**Homo sapiens ITGA8 Integrin alpha-8**

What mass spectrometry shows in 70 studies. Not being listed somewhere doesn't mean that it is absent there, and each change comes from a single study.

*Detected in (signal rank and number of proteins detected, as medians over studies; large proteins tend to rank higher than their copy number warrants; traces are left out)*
- infrarenal aorta: #290 of 2300 (1 study)
- temporal artery: #400 of 4200 (1 study)
- thoracic aorta: #540 of 6800 (1 study)
- occipital artery: #480 of 4200 (1 study)
- carotid atherosclerotic plaque: #500 of 3000 (2 studies, 290 to 700)
- glomerulus: #440 of 1800 (5 studies, 240 to 830)
- valve interstitial cells: #910 of 7600 (1 study)
- carotid artery: #570 of 2200 (1 study)
- dental pulp stem cells: #880 of 4400 (1 study)
- glomeruli: #920 of 3800 (2 studies, 810 to 1000)
- femoral artery: #1100 of 3600 (1 study)
- olfactory neuroepithelial cells: #1100 of 2900 (1 study)
- Hs 578T cells: #1700 of 5800 (1 study)
- mural thrombus: #980 of 1700 (1 study)
- MRC-5 cells: #1900 of 5900 (1 study)
- coronary artery smooth muscle cells: #1500 of 3400 (1 study)
- nasal mucosa: #1900 of 4000 (1 study)
- MRC-5 cells (Homo sapiens with Simian adenovirus Y25 with Severe acute respiratory syndrome coronavirus 2): #2300 of 5900 (1 study)
- mitral valve: #1800 of 3000 (1 study)
- lung: #1600 of 2500 (3 studies, 410 to 2900)
- adrenal gland: #2800 of 6900 (2 studies, 1700 to 3900)
- left atrium: #2600 of 5300 (1 study)
- iPSC-derived cardioids: #2600 of 4600 (1 study)
- skeletal muscle: #2800 of 5100 (1 study)
- dermal fibroblasts: #3000 of 5800 (5 studies, 2400 to 4100)
- skin fibroblasts: #3500 of 7300 (2 studies, 3200 to 3800)
- MM.1S cells: #3700 of 7600 (2 studies, 3500 to 3900)
- NCI-H929 cells: #4000 of 8500 (1 study)
- kidney: #3700 of 6400 (1 study)
- lentoid bodies: #4500 of 8700 (1 study)
- right atrium: #3600 of 5300 (1 study)
- NB1 cells: #4500 of 8300 (2 studies, 3700 to 5400)
- kidney tubulointerstitium: #4100 of 6800 (1 study)
- iPSC-derived cardiomyocytes: #4600 of 6500 (1 study)
- TEX cells: #4700 of 6800 (1 study)
- Huh7 cells: #7000 of 11000 (1 study)
- SK-MEL-28 cells: #7400 of 11000 (1 study)

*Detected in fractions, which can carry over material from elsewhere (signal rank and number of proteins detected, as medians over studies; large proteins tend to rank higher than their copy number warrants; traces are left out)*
- glomerulus, cellular fraction: #120 of 2300 (1 study)
- carotid atherosclerotic plaque, extracellular vesicles: #94 of 980 (2 studies, 85 to 100)
- HFFF-TERT fibroblasts, cell surface: #180 of 1900 (2 studies, 140 to 220)
- aorta, anion exchange early peak: #180 of 1200 (1 study)
- aorta, anion exchange late peak: #190 of 1200 (1 study)
- plasma cells, cell surface: #360 of 3500 (1 study)
- aorta, heparin cation exchange peak: #310 of 1900 (1 study)
- lung, extracellular vesicles: #310 of 1800 (1 study)
- kidney tubulointerstitium, cellular fraction: #330 of 2000 (1 study)
- aorta, whole extract: #290 of 1200 (1 study)
- HEK293T cells, extracellular vesicles: #520 of 2100 (3 studies, 480 to 1200)
- MM.1S cells, cell surface: #720 of 2900 (1 study)

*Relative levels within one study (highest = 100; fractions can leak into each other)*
- SUP-B15 cells cell surface 100, RS4;11 cells cell surface 76
- 697 cells 100, MHH-CALL-3 cells 50, HAL-01 cells 41, NALL-1 cells 38, down to HPB-ALL cells 3
- fractions of aorta: anion exchange early peak 100, anion exchange late peak 56, whole extract 31
- fractions of aorta: anion exchange late peak 100, whole extract 57, heparin cation exchange peak 48

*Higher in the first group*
- esophageal biopsies from humans | Barrett's esophagus vs normal esophagus | 3.6-fold (n=5)
- human HEK293T cells | chronic heat stress 39 °C for 4 days vs 37 °C, Hsp90β knockout | 2.5-fold (n=3)
- human NB1 neuroblastoma cells | ALKAL2 with lorlatinib vs ALKAL2 alone, 24 h | 1.4-fold (n=2)

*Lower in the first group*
- adrenal gland tissue from children | adrenocortical tumour vs normal adrenal tissue | 4.4-fold (n=32)
- blood plasma of infants | biliary atresia vs healthy controls | 2.7-fold (n=9)
- brain microvessels isolated from post-mortem human cortex | development group (neonates and infants) vs children and adults | 5.9-fold (n=10)
- normal human dermal fibroblasts cultured in vitro | conversion into adipocyte-like cells vs non-converted fibroblasts | quantified only in Fibroblasts (n=6)
- human HEK293 cells | COX6B1 knockout vs wild type | quantified only in Wild type (n=3)
- human HEK293 wild-type cells | hypoxia (1% O2, 1 week) vs normoxia (21% O2) | quantified only in Normoxia (n=3)
- human HEK293T cells | MG132 vs DMSO in cysteine-free medium | 2.7-fold (n=4)
- human HFFF-TERT fibroblasts, cell-surface glycoprotein enrichment | vaccinia virus infection (18 h) vs mock | 1.4-fold (n=2)
- human induced pluripotent stem cells 201B7 vs human dermal fibroblasts HDF1388 in culture | iPSC 201B7 vs parental dermal fibroblasts | quantified only in Fibroblasts (n=3)
- infrarenal abdominal aorta tissue from human adults | aneurysm tissue without thrombus vs control aorta | 18-fold (n=5)
- early-stage non-small cell lung cancer tumours | large cell carcinoma vs adenocarcinoma | 1.7-fold (n=22)
- early-stage non-small cell lung cancer tumours | large cell neuroendocrine carcinoma vs adenocarcinoma | 1.5-fold (n=10)
- human MM.1S multiple myeloma cells | pomalidomide (24 h) vs DMSO | 1.5-fold (n=2)
- human MM.1S multiple myeloma cells | YKL-06-102 (24 h) vs DMSO | 1.3-fold (n=2)
- human MM.1S multiple myeloma cells | E14 (1 µM, 18 h) vs DMSO | 1.9-fold (n=4)

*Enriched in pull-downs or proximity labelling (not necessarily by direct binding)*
- cell surface of human 293T cells | biotinylated glycoproteins vs non-biotinylated background, parental cells | 510-fold (n=4)
- cell surface of human 293T cells | biotinylated glycoproteins vs non-biotinylated background, TECPR2 mutant cells | 330-fold (n=4)

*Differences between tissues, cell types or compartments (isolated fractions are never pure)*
- guanidine-HCl extracts of thoracic aortic aneurysm tissue from patients | anion exchange late peak vs protein extract | 1.7-fold higher (n=3)
- guanidine-HCl extracts of thoracic aortic aneurysm tissue from patients | anion exchange early peak vs protein extract | 3-fold higher (n=3)
- guanidine-HCl extracts of thoracic aortic aneurysm tissue from patients | anion exchange late peak vs early peak | 1.5-fold lower (n=3)
- Homo sapiens cell surface | RS4;11 B-ALL cells vs EBV B lymphoblastoid cells | quantified only in RS4;11 (n=3)